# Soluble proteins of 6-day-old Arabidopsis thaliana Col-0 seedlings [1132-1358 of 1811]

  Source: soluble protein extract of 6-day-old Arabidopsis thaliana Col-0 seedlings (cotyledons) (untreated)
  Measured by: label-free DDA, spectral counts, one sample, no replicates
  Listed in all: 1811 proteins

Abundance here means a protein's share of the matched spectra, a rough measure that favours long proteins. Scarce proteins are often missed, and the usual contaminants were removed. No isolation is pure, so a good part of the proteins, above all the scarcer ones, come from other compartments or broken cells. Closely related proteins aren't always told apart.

| Gene | Name | Share (ppm) | Annotated in |
| --- | --- | --- | --- |
| RPS11C | Small ribosomal subunit protein uS17x | 250 | cytoplasm |
| RPL27 | Large ribosomal subunit protein bL27c | 250 | plastid and chloroplast |
| ISA3 | Isoamylase 3, chloroplastic | 250 | plastid and chloroplast |
| RPS29A | Small ribosomal subunit protein uS14z/uS14y/uS14x | 250 |  |
| PRFB1 | Peptide chain release factor PrfB1, chloroplastic | 250 | plastid and chloroplast |
| At1g19130 | RmlC-like jelly roll fold protein | 250 |  |
| At1g22430 | Alcohol dehydrogenase-like 1 | 250 | cytoplasm |
| SOQ1 | Protein SUPPRESSOR OF QUENCHING 1, chloroplastic | 250 | plastid and chloroplast |
| AT9943_LOCUS5353 | non-specific serine/threonine protein kinase | 250 |  |
| MENB | 1,4-dihydroxy-2-naphthoyl-CoA synthase, peroxisomal | 250 | peroxisome |
| PPD5 | PsbP domain-containing protein 5, chloroplastic | 250 | plastid and chloroplast |
| IF3-2 | Translation initiation factor IF3-2, chloroplastic | 250 | plastid and chloroplast |
| RPL28 | Large ribosomal subunit protein bL28c | 250 | plastid and chloroplast |
| REC1 | Protein REDUCED CHLOROPLAST COVERAGE 1 | 250 | nucleus and cytoplasm |
| HEXO1 | Beta-hexosaminidase 1 | 250 | vacuole |
| FPS2 | Farnesyl pyrophosphate synthase 2 | 250 | cytoplasm |
| At1g73230 | Nascent polypeptide-associated complex subunit beta | 250 |  |
| CCaP1 | Cytosolic calcium-binding protein 1 | 250 | cytoplasm and cytosol |
| At3g51000 | soluble epoxide hydrolase | 250 |  |
| MTK | Methylthioribose kinase | 250 |  |
| NFS2 | Cysteine desulfurase 1, chloroplastic | 250 | plastid and chloroplast |
| MSD2 | Superoxide dismutase [Mn] 2, mitochondrial | 250 | mitochondrion |
| OVA4 | Tryptophan--tRNA ligase, chloroplastic/mitochondrial | 250 | plastid and chloroplast |
| IGPS | Indole-3-glycerol phosphate synthase, chloroplastic | 250 | plastid and chloroplast |
| VHA-H | V-type proton ATPase subunit H | 250 | vacuole |
| AXX17_At5g63850 | Nitronate monooxygenase domain-containing protein | 250 |  |
| CPN60B3 | Chaperonin 60 subunit beta 3, chloroplastic | 250 | plastid and chloroplast |
| SUS4 | Sucrose synthase 4 | 250 |  |
| ACBP4 | Acyl-CoA-binding domain-containing protein 4 | 250 | cytoplasm |
| AXS2 | UDP-D-apiose/UDP-D-xylose synthase 2 | 250 | cytoplasm |
| At2g41380 | (thale cress) hypothetical protein | 250 |  |
| GGPPS1 | Heterodimeric geranylgeranyl pyrophosphate synthase large subunit 1, chloroplastic | 250 | plastid and chloroplast |
| AXX17_At1g22490 | (thale cress) hypothetical protein | 250 |  |
| FER3 | Ferritin-3, chloroplastic | 250 | plastid and chloroplast |
| RIBA1 | Bifunctional riboflavin biosynthesis protein RIBA 1, chloroplastic | 250 | plastid and chloroplast |
| At1g62780 | Dimethylallyl, adenosine tRNA methylthiotransferase | 250 |  |
| TRPA1 | Tryptophan synthase alpha chain | 250 | cytoplasm |
| CCaP2 | Cytosolic calcium-binding protein 2 | 250 | cytoplasm and cytosol |
| CYCLASE1 | Cyclase-like protein 1 | 250 | secreted and extracellular space |
| UGT76C5 | UDP-glycosyltransferase 76C5 | 250 |  |
| AOC4 | Allene oxide cyclase 4, chloroplastic | 250 | plastid and chloroplast |
| DELTA-OAT | Ornithine aminotransferase, mitochondrial | 250 | mitochondrion |
| IDH1 | Isocitrate dehydrogenase [NAD] regulatory subunit 1, mitochondrial | 250 | mitochondrion |
| KING1 | SNF1-related protein kinase regulatory subunit gamma-1 | 250 | mitochondrion |
| At1g07750 | At1g07750/F24B9_13 | 250 |  |
| BIG3 | Brefeldin A-inhibited guanine nucleotide-exchange protein 3 | 250 | cytoplasm and cytosol |
| C24_LOCUS19723 | FGGY carbohydrate kinase domain-containing protein | 250 |  |
| AXX17_At4g34060 | (thale cress) hypothetical protein | 250 |  |
| AT9943_LOCUS10712 | Eukaryotic translation initiation factor 3 subunit G | 250 |  |
| GLB1 | Nitrogen regulatory protein P-II homolog | 250 | plastid and chloroplast |
| PRP8A | Pre-mRNA-processing-splicing factor 8A | 250 | nucleus |
| RPS26A | Small ribosomal subunit protein eS26y | 250 |  |
| APP2 | Aminopeptidase P2 | 250 | plastid and chloroplast |
| GSTU27 | Glutathione S-transferase U27 | 250 | cytoplasm and cytosol |
| OVA1 | Methionine--tRNA ligase, chloroplastic/mitochondrial | 250 | plastid and chloroplast |
| VHA-D | V-type proton ATPase subunit D | 250 | vacuole |
| SDR1 | (+)-neomenthol dehydrogenase | 250 | cytoplasm |
| CATHB3 | Cathepsin B-like protease 3 | 250 | vacuole |
| AGD7 | ADP-ribosylation factor GTPase-activating protein AGD7 | 250 | Golgi |
| PYR1 | Abscisic acid receptor PYR1 | 250 | cytoplasm and cytosol |
| RPS19C | Small ribosomal subunit protein eS19x | 250 |  |
| MAP1B | Methionine aminopeptidase 1B, chloroplastic | 250 | plastid and chloroplast |
| IRP5 | Alba DNA/RNA-binding protein | 250 |  |
| CXE13 | Probable carboxylesterase 13 | 250 |  |
| MTN1 | 5'-methylthioadenosine nucleosidase | 250 |  |
| At2g47970 | NPL4-like protein 2 | 250 |  |
| At4g03200 | Catalytics | 250 |  |
| At2g40290 | Eukaryotic translation initiation factor 2 subunit alpha homolog | 250 |  |
| ENO3 | Cytosolic enolase 3 | 250 | cytoplasm and nucleus |
| AXX17_At3g56830 | Uncharacterized protein | 250 |  |
| At1g03680 | Thioredoxin M1, chloroplastic | 250 | plastid and chloroplast |
| At4g17830 | Acetylornithine deacetylase | 250 |  |
| At1g17720 | Serine/threonine-protein phosphatase 2A 55 kDa regulatory subunit B | 250 |  |
| BGAL10 | Beta-galactosidase 10 | 250 | secreted and extracellular space |
| GLYR2 | Glyoxylate/succinic semialdehyde reductase 2, chloroplastic | 250 | plastid and chloroplast |
| PPA5 | Soluble inorganic pyrophosphatase 5 | 250 | cytoplasm |
| At1g14210 | Ribonuclease T2 family protein | 250 |  |
| UGT78D2 | Flavonol 3-O-glucosyltransferase | 250 |  |
| SPP | Stromal processing peptidase, chloroplastic | 250 | plastid and chloroplast |
| At2g05830 | Methylthioribose-1-phosphate isomerase | 250 | cytoplasm and nucleus |
| A0A654EXL8 | peptidylprolyl isomerase | 210 |  |
| ABCI7 | Protein ABCI7, chloroplastic | 210 | plastid and chloroplast |
| PDIL1-6 | Protein disulfide isomerase-like 1-6 | 210 | endoplasmic reticulum |
| ENODL2 | Early nodulin-like protein 2 | 210 | cell membrane |
| SHM2 | Serine hydroxymethyltransferase 2, mitochondrial | 210 | mitochondrion |
| OVA7 | Serine--tRNA ligase, chloroplastic/mitochondrial | 210 | plastid and chloroplast |
| AXX17_At5g14380 | (thale cress) hypothetical protein | 210 |  |
| BGLC3 | Glycosyl hydrolase family protein | 210 |  |
| UGT74F2 | UDP-glycosyltransferase 74F2 | 210 |  |
| HAG2 | Histone acetyltransferase type B catalytic subunit | 210 | nucleus and cytoplasm |
| AHASS2 | Acetolactate synthase small subunit 2, chloroplastic | 210 | plastid and chloroplast |
| BSL1 | Serine/threonine-protein phosphatase BSL1 | 210 | nucleus |
| MCCA | Methylcrotonoyl-CoA carboxylase subunit alpha, mitochondrial | 210 | mitochondrion |
| CYP19-4 | Peptidyl-prolyl cis-trans isomerase CYP19-4 | 210 | cytoplasm and membrane |
| UKL2 | Uridine/cytidine kinase UKL1, chloroplastic | 210 | plastid and chloroplast |
| HSP70-8 | Heat shock 70 kDa protein 8 | 210 |  |
| ATP1 | Probable pterin-4-alpha-carbinolamine dehydratase, chloroplastic | 210 | plastid and chloroplast |
| RPL13AA | Large ribosomal subunit protein uL13z | 210 |  |
| ALAAT2 | Alanine aminotransferase 2, mitochondrial | 210 | mitochondrion |
| GGH2 | Gamma-glutamyl hydrolase 2 | 210 | vacuole and secreted |
| MPK4 | Mitogen-activated protein kinase 4 | 210 | cytoplasm and nucleus |
| RPS27A | Small ribosomal subunit protein eS27z | 210 |  |
| PPC3-1.2 | Probable protein phosphatase 2C 20 | 210 |  |
| RPN2B | 26S proteasome non-ATPase regulatory subunit 1 homolog B | 210 |  |
| IMDH1 | 3-isopropylmalate dehydrogenase 1, chloroplastic | 210 | plastid and chloroplast |
| OTU2 | OVARIAN TUMOR DOMAIN-containing deubiquitinating enzyme 2 | 210 |  |
| VHA-B2 | V-type proton ATPase subunit B2 | 210 | vacuole |
| GSDA | Guanosine deaminase | 210 | cytoplasm and nucleus |
| MES10 | Methylesterase 10 | 210 |  |
| ADT3 | Arogenate dehydratase 3, chloroplastic | 210 | plastid and chloroplast |
| AIR12 | Auxin-induced in root cultures protein 12 | 210 | cell membrane |
| RPL34B | Large ribosomal subunit protein eL34y | 210 |  |
| AMC4 | Metacaspase-4 | 210 | cytoplasm and cytosol |
| At3g12050 | Uncharacterized protein At3g12050 | 210 |  |
| At5g11580 | Regulator of chromosome condensation (RCC1) family protein | 210 |  |
| At2g45300 | 3-phosphoshikimate 1-carboxyvinyltransferase, chloroplastic | 210 | plastid and chloroplast |
| CYS1 | Cysteine proteinase inhibitor 1 | 210 |  |
| At3g45190 | SIT4 phosphatase-associated family protein | 210 |  |
| AT9943_LOCUS6359 | (thale cress) hypothetical protein | 210 |  |
| At5g58490 | NAD-dependent epimerase/dehydratase domain-containing protein | 210 |  |
| RPL13AB | Large ribosomal subunit protein uL13y | 210 |  |
| AXX17_At2g16750 | UFD1 | 210 |  |
| At2g41950 | At2g41950/T6D20.26 | 210 |  |
| At1g52730 | Serine-threonine kinase receptor-associated protein | 210 |  |
| At3g20370 | MATH domain-containing protein | 210 |  |
| At5g53140 | Probable protein phosphatase 2C 76 | 210 |  |
| FAH | Fumarylacetoacetase | 210 |  |
| ENGD-2 | Obg-like ATPase 1 | 210 |  |
| rpoA | DNA-directed RNA polymerase subunit alpha | 210 | plastid and chloroplast |
| rpl33 | Large ribosomal subunit protein bL33c | 210 | plastid and chloroplast |
| At2g20760 | Clathrin light chain 1 | 210 | cytoplasmic vesicle membrane and membrane |
| rps8 | Small ribosomal subunit protein uS8c | 210 | plastid and chloroplast |
| KAS2 | 3-oxoacyl-[acyl-carrier-protein] synthase II, chloroplastic | 210 | plastid and chloroplast |
| AGO4 | Protein argonaute 4 | 210 | nucleus and nucleolus |
| UGT74B1 | UDP-glycosyltransferase 74B1 | 210 |  |
| INVE | Alkaline/neutral invertase E, chloroplastic | 210 | plastid and chloroplast |
| UCH3 | Ubiquitin carboxyl-terminal hydrolase 3 | 210 |  |
| AHASS1 | Acetolactate synthase small subunit 1, chloroplastic | 210 | plastid and chloroplast |
| RPL24A | Large ribosomal subunit protein eL24z | 210 |  |
| rps18 | Small ribosomal subunit protein bS18c | 210 | plastid and chloroplast |
| rps12-A | Small ribosomal subunit protein uS12cz/uS12cy | 210 | plastid and chloroplast |
| ARGAH1 | Arginase 1, mitochondrial | 210 | mitochondrion |
| FSD2 | Superoxide dismutase [Fe] 2, chloroplastic | 210 | plastid and chloroplast |
| At3g49140 | Uncharacterized protein At3g49140 | 210 |  |
| RBP45C | Polyadenylate-binding protein RBP45C | 210 | nucleus |
| IMPA1 | Importin subunit alpha-1 | 210 | nucleus |
| TGG2 | Myrosinase 2 | 210 |  |
| At4g29120 | Probable 3-hydroxyisobutyrate dehydrogenase-like 1, mitochondrial | 210 | mitochondrion |
| At2g33255 | Haloacid dehalogenase-like hydrolase domain-containing protein At2g33255 | 210 |  |
| PPD4 | PsbP domain-containing protein 4, chloroplastic | 210 | plastid and chloroplast |
| PER12 | Peroxidase 12 | 210 | secreted and vacuole |
| GNAT8 | GCN5-related N-acetyltransferase 8 | 210 | cytoplasm and nucleus |
| TRX5 | Thioredoxin H5 | 210 | cytoplasm |
| FSD3 | Superoxide dismutase [Fe] 3, chloroplastic | 210 | plastid and chloroplast |
| CSN4 | COP9 signalosome complex subunit 4 | 210 | cytoplasm and nucleus |
| CPK4 | Calcium-dependent protein kinase 4 | 210 | cytoplasm and nucleus |
| At1g54220 | Dihydrolipoyllysine-residue acetyltransferase component 3 of pyruvate dehydrogenase complex, mitochondrial | 210 | mitochondrion |
| PCS1 | Glutathione gamma-glutamylcysteinyltransferase 1 | 210 |  |
| PDC1 | Pyruvate decarboxylase 1 | 210 |  |
| KTI5 | Kunitz trypsin inhibitor 5 | 210 | endoplasmic reticulum |
| At1g78830 | EP1-like glycoprotein 2 | 210 | secreted and cell wall |
| BSL3 | Serine/threonine-protein phosphatase BSL3 | 210 | nucleus |
| At2g25280 | AmmeMemoRadiSam system protein B | 210 |  |
| At3g02730 | Thioredoxin F1, chloroplastic | 210 | plastid and chloroplast |
| BXL7 | Probable beta-D-xylosidase 7 | 210 | secreted and extracellular space |
| NADP-ME4 | NADP-dependent malic enzyme 4, chloroplastic | 210 | plastid and chloroplast |
| IMPA4 | Importin subunit alpha-4 | 210 | nucleus |
| A0A654EN39 | Anthranilate phosphoribosyltransferase | 210 |  |
| UBA2 | Ubiquitin-activating enzyme E1 2 | 210 |  |
| DHDPS2 | 4-hydroxy-tetrahydrodipicolinate synthase 2, chloroplastic | 210 | plastid and chloroplast |
| HAT | Zinc finger BED domain-containing protein DAYSLEEPER | 210 | nucleus |
| LSF1 | Phosphoglucan phosphatase LSF1, chloroplastic | 210 | plastid and chloroplast |
| CAD1 | Probable cinnamyl alcohol dehydrogenase 1 | 210 |  |
| At1g56700 | At1g56700 | 210 |  |
| MRSA2 | Peptide methionine sulfoxide reductase A2 | 210 | cytoplasm and cytosol |
| GC6 | Golgin candidate 6 | 210 | Golgi |
| EIF4A3 | Eukaryotic initiation factor 4A-III homolog | 210 | nucleus and nucleoplasm |
| AT9943_LOCUS3462 | (thale cress) hypothetical protein | 210 |  |
| LSMT-L | [Fructose-bisphosphate aldolase]-lysine N-methyltransferase, chloroplastic | 210 | plastid and chloroplast |
| UGT85A2 | UDP-glycosyltransferase 85A2 | 210 |  |
| ILA | Protein ILITYHIA | 210 |  |
| RBSK | Ribokinase | 210 | plastid and chloroplast |
| AXX17_At5g66020 | UspA domain-containing protein | 210 |  |
| LTP1 | Non-specific lipid-transfer protein 1 | 210 | secreted and cell wall |
| ECR1 | NEDD8-activating enzyme E1 catalytic subunit | 210 | nucleus |
| RPL35A | Large ribosomal subunit protein uL29z | 210 |  |
| BETAA-AD | Beta-adaptin-like protein A | 210 | Golgi and cytoplasmic vesicle |
| PROC1 | Pyrroline-5-carboxylate reductase | 210 | cytoplasm |
| PSL4 | Glucosidase 2 subunit beta | 210 | endoplasmic reticulum |
| RAD23C | Ubiquitin receptor RAD23c | 210 | nucleus and cytoplasm |
| HISN6A | Histidinol-phosphate aminotransferase 1, chloroplastic | 210 | plastid and chloroplast |
| CYP20-1 | Peptidyl-prolyl cis-trans isomerase CYP20-1 | 210 | endoplasmic reticulum and secreted |
| OSM34 | Osmotin-like protein OSM34 | 210 |  |
| GLCAK1 | Glucuronokinase 1 | 210 |  |
| CPK3 | Calcium-dependent protein kinase 3 | 210 | cytoplasm and nucleus |
| TUBB9 | Tubulin beta-9 chain | 210 | cytoplasm and cytoskeleton |
| AAE7 | Acetate/butyrate--CoA ligase AAE7, peroxisomal | 210 | peroxisome |
| SKL2 | Probable inactive shikimate kinase like 2, chloroplastic | 210 | plastid and chloroplast |
| SRK2A | Serine/threonine-protein kinase SRK2A | 210 |  |
| RPL5A | Large ribosomal subunit protein uL18z | 210 | cytoplasm and nucleus |
| LHB1B1 | Chlorophyll a-b binding protein, chloroplastic | 210 |  |
| TUBB7 | Tubulin beta-7 chain | 210 | cytoplasm and cytoskeleton |
| RD29A | Low-temperature-induced 78 kDa protein | 210 | cytoplasm |
| At2g44920 | Thylakoid lumenal 15 kDa protein 1, chloroplastic | 210 | plastid and chloroplast |
| RPS6A | Small ribosomal subunit protein eS6z | 210 |  |
| RPL13D | Large ribosomal subunit protein eL13x | 210 |  |
| SDR4 | Short-chain dehydrogenase reductase 4 | 210 |  |
| LOX2 | Lipoxygenase 2, chloroplastic | 210 | plastid and chloroplast |
| AT9943_LOCUS11328 | Glutamate decarboxylase | 210 |  |
| PANK2 | Pantothenate kinase 2 | 210 |  |
| PYRD | Riboflavin biosynthesis protein PYRD, chloroplastic | 210 | plastid and chloroplast |
| LEA29 | Late embryogenesis abundant protein 29 | 210 | cytoplasm and cytosol |
| EMB2768 | Tyrosine--tRNA ligase, chloroplastic/mitochondrial | 210 | plastid and chloroplast |
| rps19 | Small ribosomal subunit protein uS19c | 210 | plastid and chloroplast |
| At5g26280 | TRAF-like family protein | 210 |  |
| AIG2LB | AIG2-like protein B | 210 | cell membrane |
| DEK3 | DEK domain-containing chromatin-associated protein 3 | 210 | nucleus and nucleolus |
| At1g55090 | Glutamine-dependent NAD(+) synthetase | 210 |  |
| At1g77060 | Carboxyvinyl-carboxyphosphonate phosphorylmutase, chloroplastic | 210 | plastid and chloroplast |
| FTSZ2-1 | Cell division protein FtsZ homolog 2-1, chloroplastic | 210 | plastid and chloroplast |
| CLPP2 | ATP-dependent Clp protease proteolytic subunit 2, mitochondrial | 210 | mitochondrion |
| AXX17_At3g48390 | (thale cress) hypothetical protein | 210 |  |
| RPN9B | 26S proteasome non-ATPase regulatory subunit 13 homolog B | 210 |  |
| HSP70-17 | Heat shock 70 kDa protein 17 | 210 | endoplasmic reticulum |
| RPS17 | Small ribosomal subunit protein uS17c | 210 | plastid and chloroplast |
| ISPF | 2-C-methyl-D-erythritol 2,4-cyclodiphosphate synthase, chloroplastic | 210 | plastid and chloroplast |
| HIPL1 | HIPL1 protein | 210 | cell membrane |